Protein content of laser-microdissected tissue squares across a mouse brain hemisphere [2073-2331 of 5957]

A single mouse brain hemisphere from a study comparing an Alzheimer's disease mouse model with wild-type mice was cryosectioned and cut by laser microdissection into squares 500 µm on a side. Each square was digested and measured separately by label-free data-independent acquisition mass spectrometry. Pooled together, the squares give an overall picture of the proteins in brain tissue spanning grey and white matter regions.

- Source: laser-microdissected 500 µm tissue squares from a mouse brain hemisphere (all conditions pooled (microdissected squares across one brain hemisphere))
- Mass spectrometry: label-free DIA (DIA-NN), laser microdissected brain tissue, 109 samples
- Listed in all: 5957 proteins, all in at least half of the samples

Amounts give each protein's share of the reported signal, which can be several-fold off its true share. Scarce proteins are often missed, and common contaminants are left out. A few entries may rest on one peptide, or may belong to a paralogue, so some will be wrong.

gene,accession,name,share (ppm)
Dusp3,Q9D7X3,Dual specificity protein phosphatase 3,73
Iqsec3,Q3TES0,IQ motif and SEC7 domain-containing protein 3,73
Tsc1,Q9EP53,Hamartin,73
Btf3l4,Q9CQH7,Transcription factor BTF3 homolog 4,73
Dr1,Q91WV0,Protein Dr1,73
Dhrs7,Q9CXR1,Dehydrogenase/reductase SDR family member 7,73
Wasf3,Q8VHI6,Actin-binding protein WASF3,73
Mipep,A6H611,Mitochondrial intermediate peptidase,73
Nudt21,Q9CQF3,Cleavage and polyadenylation specificity factor subunit 5,73
Dip2c,B2RQ71,Dip2c protein,73
Cpox,P36552,"Oxygen-dependent coproporphyrinogen-III oxidase, mitochondrial",73
Hid1,Q8R1F6,Protein HID1,73
Csnk1a1,Q8BK63,Casein kinase I isoform alpha,73
Kiaa1549,Q68FD9,UPF0606 protein KIAA1549,73
Htra2,Q9JIY5,"Serine protease HTRA2, mitochondrial",73
Arhgap23,Q69ZH9,Rho GTPase-activating protein 23,73
Syt2,P46097,Synaptotagmin-2,72
Usp7,Q6A4J8,Ubiquitin carboxyl-terminal hydrolase 7,72
Cnnm1,Q0GA42,Metal transporter CNNM1,72
Tfam,P40630,"Transcription factor A, mitochondrial",72
Trappc14,Q3UTZ3,Trafficking protein particle complex subunit 14,72
Spag9,Q58A65,C-Jun-amino-terminal kinase-interacting protein 4,72
Rpl21,O09167,Large ribosomal subunit protein eL21,72
Tpt1,P63028,Translationally-controlled tumor protein,72
Eif3j1/Eif3j2,Q3UGC7,Eukaryotic translation initiation factor 3 subunit J-A,72
Pdia4,P08003,Protein disulfide-isomerase A4,72
Rragc,Q99K70,Ras-related GTP-binding protein C,72
Daam2,Q80U19,Disheveled-associated activator of morphogenesis 2,72
Psmd4,O35226,26S proteasome non-ATPase regulatory subunit 4,72
Fabp7,P51880,"Fatty acid-binding protein, brain",72
Cryz,P47199,Quinone oxidoreductase,72
Lamp2,P17047,Lysosome-associated membrane glycoprotein 2,72
Acan,Q61282,Aggrecan core protein,72
Hectd4,E9Q2E4,HECT domain E3 ubiquitin protein ligase 4,72
Psmd9,Q9CR00,26S proteasome non-ATPase regulatory subunit 9,72
Ube4b,Q9ES00,Ubiquitin conjugation factor E4 B,72
Gab1,Q9QYY0,GRB2-associated-binding protein 1,72
Ttc39c,Q8VE09,Tetratricopeptide repeat protein 39C,71
RO60,O08848,RNA-binding protein Ro60,71
Cmbl,Q8R1G2,Carboxymethylenebutenolidase homolog,71
Naa25,Q8BWZ3,"N-alpha-acetyltransferase 25, NatB auxiliary subunit",71
Faf1,P54731,FAS-associated factor 1,71
Scp2,P32020,Sterol carrier protein 2,71
Cd9,P40240,CD9 antigen,71
Ppfia2,Q8BSS9,Liprin-alpha-2,71
Acaca,Q5SWU9,Acetyl-CoA carboxylase 1,71
Lysmd1,Q9D0E3,LysM and putative peptidoglycan-binding domain-containing protein 1,71
Pars2,Q8CFI5,"Probable proline--tRNA ligase, mitochondrial",71
Strap,Q9Z1Z2,Serine-threonine kinase receptor-associated protein,71
Elavl3,Q60900,ELAV-like protein 3,71
Rcc1,Q8VE37,Regulator of chromosome condensation,71
Nos1,Q9Z0J4,Nitric oxide synthase 1,71
Stk4,Q9JI11,Serine/threonine-protein kinase 4,71
Sec24b,Q80ZX0,"Sec24-related gene family, member B (S. cerevisiae)",71
Dock4,P59764,Dedicator of cytokinesis protein 4,71
Nampt,Q99KQ4,Nicotinamide phosphoribosyltransferase,71
Sh3bgrl3,Q91VW3,SH3 domain-binding glutamic acid-rich-like protein 3,71
Eif2s3x,Q9Z0N1,"Eukaryotic translation initiation factor 2 subunit 3, X-linked",71
Dgki,D3YWQ0,Diacylglycerol kinase iota,71
Srgap2,Q91Z67,SLIT-ROBO Rho GTPase-activating protein 2,71
Skic2,Q6NZR5,Superkiller complex protein 2,71
Kif5a,P33175,Kinesin heavy chain isoform 5A,70
Stx6,Q9JKK1,Syntaxin-6,70
Wipi2,Q80W47,WD repeat domain phosphoinositide-interacting protein 2,70
Vps26c,O35075,Vacuolar protein sorting-associated protein 26C,70
Gnal,Q8CGK7,Guanine nucleotide-binding protein G(olf) subunit alpha,70
Slc23a2,Q9EPR4,Solute carrier family 23 member 2,70
Tjp2,Q9Z0U1,Tight junction protein 2,70
Pnma8b,G3X9N3,PNMA family member 8B,70
Cacna2d3,Q9Z1L5,Voltage-dependent calcium channel subunit alpha-2/delta-3,70
Dcaf7,P61963,DDB1- and CUL4-associated factor 7,70
Dnajb4,Q9D832,DnaJ homolog subfamily B member 4,70
Mtcl3,Q6NZL0,Microtubule cross-linking factor 3,70
Slc25a25,A2ASZ8,Mitochondrial adenyl nucleotide antiporter SLC25A25,70
Ssr4,Q62186,Translocon-associated protein subunit delta,70
Wdr11,Q8K1X1,WD repeat-containing protein 11,70
Prrt1,O35449,Proline-rich transmembrane protein 1,70
Rab8a,P55258,Ras-related protein Rab-8A,70
Plcd1,Q8R3B1,"1-phosphatidylinositol 4,5-bisphosphate phosphodiesterase delta-1",70
Ptrh2,Q8R2Y8,"Peptidyl-tRNA hydrolase 2, mitochondrial",70
Cldnd1,Q9CQX5,Claudin domain-containing protein 1,70
Nlgn1,Q99K10,Neuroligin-1,69
Slc27a4,Q91VE0,Long-chain fatty acid transport protein 4,69
Tpr,F6ZDS4,Nucleoprotein TPR,69
Arhgap39,P59281,Rho GTPase-activating protein 39,69
Cul4b,A2A432,Cullin-4B,69
Myl1,P05977,"Myosin light chain 1/3, skeletal muscle isoform",69
Fkbp3,Q62446,Peptidyl-prolyl cis-trans isomerase FKBP3,69
Rras2,P62071,Ras-related protein R-Ras2,69
Slc4a7,Q8BTY2,Sodium bicarbonate cotransporter 3,69
Appl2,Q8K3G9,DCC-interacting protein 13-beta,69
Mtx3,D3YTP3,Metaxin,69
Coq7,P97478,"NADPH-dependent 3-demethoxyubiquinone 3-hydroxylase, mitochondrial",69
Snph,Q80U23,Syntaphilin,69
Itm2b,O89051,Integral membrane protein 2B,69
Abhd10,Q6PE15,"Palmitoyl-protein thioesterase ABHD10, mitochondrial",69
5031439G07Rik,B1APX2,RIKEN cDNA 5031439G07 gene,69
Adsl,P54822,Adenylosuccinate lyase,68
Arhgef9,Q3UTH8,Rho guanine nucleotide exchange factor 9,68
Acsl4,Q9QUJ7,Long-chain-fatty-acid--CoA ligase 4,68
Rps6ka2,Q9WUT3,Ribosomal protein S6 kinase alpha-2,68
Exoc6b,A6H5Z3,Exocyst complex component 6B,68
Ric8a,Q3TIR3,Chaperone Ric-8A,68
Rap2c,Q8BU31,Ras-related protein Rap-2c,68
Tusc2,Q9WVF8,Tumor suppressor candidate 2,68
Tmem63c,Q8CBX0,Osmosensitive cation channel TMEM63C,68
Afdn,Q9QZQ1,Afadin,68
Mvk,Q9R008,Mevalonate kinase,68
Txndc5,Q91W90,Thioredoxin domain-containing protein 5,68
Ube3a,O08759,Ubiquitin-protein ligase E3A,68
Snrpd2,P62317,Small nuclear ribonucleoprotein Sm D2,68
Rilpl1,Q9JJC6,RILP-like protein 1,68
Fbl,P35550,rRNA 2'-O-methyltransferase fibrillarin,68
Rps27a,P62983,Ubiquitin-ribosomal protein eS31 fusion protein,68
Psma6,Q9QUM9,Proteasome subunit alpha type-6,68
Sar1a,P36536,Small COPII coat GTPase SAR1A,68
Hspbp1,Q99P31,Hsp70-binding protein 1,67
Chmp5,Q9D7S9,Charged multivesicular body protein 5,67
Chmp7,Q8R1T1,Charged multivesicular body protein 7,67
Tmed7,D3YZZ5,Transmembrane p24-trafficking protein 7,67
Lgmn,O89017,Legumain,67
Mfn2,Q80U63,Mitofusin-2,67
Plch2,A2AP18,"1-phosphatidylinositol 4,5-bisphosphate phosphodiesterase eta-2",67
Prrc1,Q3UPH1,Protein PRRC1,67
Acot11,Q8VHQ9,Acyl-coenzyme A thioesterase 11,67
Paip1,Q8VE62,Polyadenylate-binding protein-interacting protein 1,67
Grm5,Q3UVX5,Metabotropic glutamate receptor 5,67
Shmt2,Q9CZN7,"Serine hydroxymethyltransferase, mitochondrial",67
Tsnax,Q9QZE7,Translin-associated protein X,67
Wdr48,Q8BH57,WD repeat-containing protein 48,67
Scfd1,Q8BRF7,Sec1 family domain-containing protein 1,67
Rbfox3,Q8BIF2,RNA binding protein fox-1 homolog 3,67
Man2c1,Q91W89,Alpha-mannosidase 2C1,67
Tmem178b,A0A5F8MQ13,Transmembrane protein 178B,67
Nid1,P10493,Nidogen-1,67
Fbll1,Q80WS3,RNA 2'-O-methyltransferase FBLL1,67
Chl1,P70232,Neural cell adhesion molecule L1-like protein,67
Lrrc8c,Q8R502,Volume-regulated anion channel subunit LRRC8C,67
Rpl35,Q6ZWV7,Large ribosomal subunit protein uL29,67
Aimp1,P31230,Aminoacyl tRNA synthase complex-interacting multifunctional protein 1,66
Ajm1,A2AJA9,Apical junction component 1 homolog,66
Coq9,Q8K1Z0,"Ubiquinone biosynthesis protein COQ9, mitochondrial",66
Uba3,Q8C878,NEDD8-activating enzyme E1 catalytic subunit,66
Lactb,Q9EP89,"Serine beta-lactamase-like protein LACTB, mitochondrial",66
Eci2,Q9WUR2,Enoyl-CoA delta isomerase 2,66
Txndc17,Q9CQM5,Thioredoxin domain-containing protein 17,66
Eif2s2,Q99L45,Eukaryotic translation initiation factor 2 subunit 2,66
Dgkq,Q6P5E8,Diacylglycerol kinase theta,66
Snx6,Q6P8X1,Sorting nexin-6,66
Nup62,Q63850,Nuclear pore glycoprotein p62,66
Csnk1g1,Q8BTH8,Casein kinase I isoform gamma-1,66
Tagln2,Q9WVA4,Transgelin-2,66
Pithd1,Q8BWR2,PITH domain-containing protein 1,66
Snx24,Q9CRB0,Sorting nexin-24,66
Opalin,Q7M750,Opalin,66
Borcs5,Q9D920,BLOC-1-related complex subunit 5,66
Mtap,Q9CQ65,S-methyl-5'-thioadenosine phosphorylase,66
Arl2,Q9D0J4,ADP-ribosylation factor-like protein 2,66
Mrpl19,Q9D338,Large ribosomal subunit protein bL19m,66
Cul2,Q9D4H8,Cullin-2,66
Pigk,Q9CXY9,GPI-anchor transamidase,66
Fech,P22315,"Ferrochelatase, mitochondrial",66
Snx2,Q9CWK8,Sorting nexin-2,66
Rpl32,P62911,Large ribosomal subunit protein eL32,66
Rps20,P60867,Small ribosomal subunit protein uS10,65
Hbs1l,Q69ZS7,HBS1-like protein,65
Cetn2,Q9R1K9,Centrin-2,65
Gfus,P23591,GDP-L-fucose synthase,65
Eps15,P42567,Epidermal growth factor receptor substrate 15,65
Hsd17b11,Q9EQ06,Estradiol 17-beta-dehydrogenase 11,65
Acap2,Q6ZQK5,"Arf-GAP with coiled-coil, ANK repeat and PH domain-containing protein 2",65
Xpo7,Q9EPK7,Exportin-7,65
Hadh,Q61425,"Hydroxyacyl-coenzyme A dehydrogenase, mitochondrial",65
Mlec,Q6ZQI3,Malectin,65
Slc25a42,Q8R0Y8,Mitochondrial coenzyme A transporter SLC25A42,65
Gmpr,Q9DCZ1,GMP reductase 1,65
Rgs14,P97492,Regulator of G-protein signaling 14,65
Bcr,Q6PAJ1,Breakpoint cluster region protein,65
Gtpbp1,O08582,GTP-binding protein 1,65
Stat3,P42227,Signal transducer and activator of transcription 3,65
Pde4a,O89084,"3',5'-cyclic-AMP phosphodiesterase 4A",65
Ctsb,P10605,Cathepsin B,65
Ppp6c,Q9CQR6,Serine/threonine-protein phosphatase 6 catalytic subunit,65
Anxa11,P97384,Annexin A11,65
Slc27a1,Q60714,Long-chain fatty acid transport protein 1,65
Hecw2,Q6I6G8,E3 ubiquitin-protein ligase HECW2,65
Gcdh,Q60759,"Glutaryl-CoA dehydrogenase, mitochondrial",65
Psmd7,P26516,26S proteasome non-ATPase regulatory subunit 7,65
Chchd6,Q91VN4,MICOS complex subunit Mic25,65
Guk1,Q64520,Guanylate kinase,65
Plpp6,Q9D4F2,Polyisoprenoid diphosphate/phosphate phosphohydrolase PLPP6,65
Vti1b,O88384,Vesicle transport through interaction with t-SNAREs homolog 1B,64
Srp54,P14576,Signal recognition particle subunit SRP54,64
Dhodh,O35435,"Dihydroorotate dehydrogenase (quinone), mitochondrial",64
Agap3,Q8VHH5,"Arf-GAP with GTPase, ANK repeat and PH domain-containing protein 3",64
Mrps5,Q99N87,Small ribosomal subunit protein uS5m,64
Ca4,Q64444,Carbonic anhydrase 4,64
Lamtor2,Q9JHS3,Ragulator complex protein LAMTOR2,64
Osbp,Q3B7Z2,Oxysterol-binding protein 1,64
Dhdh,Q9DBB8,"Trans-1,2-dihydrobenzene-1,2-diol dehydrogenase",64
Uap1l1,Q3TW96,UDP-N-acetylhexosamine pyrophosphorylase-like protein 1,64
Pkp4,Q68FH0,Plakophilin-4,64
Slc30a9,Q5IRJ6,"Proton-coupled zinc antiporter SLC30A9, mitochondrial",64
Mapk8ip3,Q9ESN9,C-Jun-amino-terminal kinase-interacting protein 3,64
Atp13a1,Q9EPE9,Endoplasmic reticulum transmembrane helix translocase,64
Hace1,Q3U0D9,E3 ubiquitin-protein ligase HACE1,64
Rab4a,P56371,Ras-related protein Rab-4A,64
Entpd2,O55026,Ectonucleoside triphosphate diphosphohydrolase 2,64
Gpx1,P11352,Glutathione peroxidase 1,64
Calcoco1,Q8CGU1,Calcium-binding and coiled-coil domain-containing protein 1,64
Aspa,Q8R3P0,Aspartoacylase,63
Tmed2,Q9R0Q3,Transmembrane emp24 domain-containing protein 2,63
Eml2,Q7TNG5,Echinoderm microtubule-associated protein-like 2,63
Kifap3,P70188,Kinesin-associated protein 3,63
Ndufs6,P52503,"NADH dehydrogenase [ubiquinone] iron-sulfur protein 6, mitochondrial",63
Golga2,Q921M4,Golgin subfamily A member 2,63
Cyb5r1,Q9DB73,NADH-cytochrome b5 reductase 1,63
Mrps25,Q9D125,Small ribosomal subunit protein mS25,63
Pde8b,E9Q4S1,"High affinity cAMP-specific and IBMX-insensitive 3',5'-cyclic phosphodiesterase 8B",63
Stub1,Q9WUD1,E3 ubiquitin-protein ligase CHIP,63
Fn3k,Q9ER35,Fructosamine-3-kinase,63
Crot,Q9DC50,Peroxisomal carnitine O-octanoyltransferase,63
Nup205,A0A0J9YUD5,Nucleoporin 205,63
Cym,B7ZWD6,Chymosin,63
Rsu1,Q01730,Ras suppressor protein 1,63
Wdr77,Q99J09,Methylosome protein WDR77,63
Stat1,P42225,Signal transducer and activator of transcription 1,63
Lnpk,Q7TQ95,Endoplasmic reticulum junction formation protein lunapark,63
Olfm2,Q8BM13,Noelin-2,63
Wipf3,P0C7L0,WAS/WASL-interacting protein family member 3,63
Acy1,Q99JW2,Aminoacylase-1,63
Tfcp2,Q9ERA0,Alpha-globin transcription factor CP2,63
Casp3,P70677,Caspase-3,63
Oga,Q9EQQ9,Protein O-GlcNAcase,63
Fam114a2,Q8VE88,Protein FAM114A2,63
Slc25a51,Q5HZI9,Mitochondrial nicotinamide adenine dinucleotide transporter SLC25A51,63
S1pr1,O08530,Sphingosine 1-phosphate receptor 1,63
Mboat7,Q8CHK3,Membrane-bound acylglycerophosphatidylinositol O-acyltransferase MBOAT7,62
Appl1,Q8K3H0,DCC-interacting protein 13-alpha,62
Rab27b,Q99P58,Ras-related protein Rab-27B,62
Arhgdib,Q61599,Rho GDP-dissociation inhibitor 2,62
Usp47,Q8BY87,Ubiquitin carboxyl-terminal hydrolase 47,62
Esyt2,Q3TZZ7,Extended synaptotagmin-2,62
Enpp4,Q8BTJ4,Bis(5'-adenosyl)-triphosphatase enpp4,62
Ube2q1,Q7TSS2,Ubiquitin-conjugating enzyme E2 Q1,62
Ppp1r9a,H3BJD6,"Protein phosphatase 1, regulatory subunit 9A",62
Enpp5,Q9EQG7,Ectonucleotide pyrophosphatase/phosphodiesterase family member 5,62
Bag5,Q8CI32,BAG family molecular chaperone regulator 5,62
Gys1,Q9Z1E4,"Glycogen [starch] synthase, muscle",62
Osbpl10,S4R1M9,Oxysterol-binding protein-related protein 10,62
Akr1e2,Q9DCT1,"1,5-anhydro-D-fructose reductase",62
Rps5,P97461,Small ribosomal subunit protein uS7,62
Api5,O35841,Apoptosis inhibitor 5,62
Tbcb,Q9D1E6,Tubulin-folding cofactor B,62
Emc1,Q8C7X2,ER membrane protein complex subunit 1,62
Pfkfb2,P70265,"6-phosphofructo-2-kinase/fructose-2,6-bisphosphatase 2",62
Pi4k2a,Q2TBE6,Phosphatidylinositol 4-kinase type 2-alpha,62
Adgrb1,Q3UHD1,Adhesion G protein-coupled receptor B1,62
Reep5,G3X8R0,Receptor expression-enhancing protein 5,62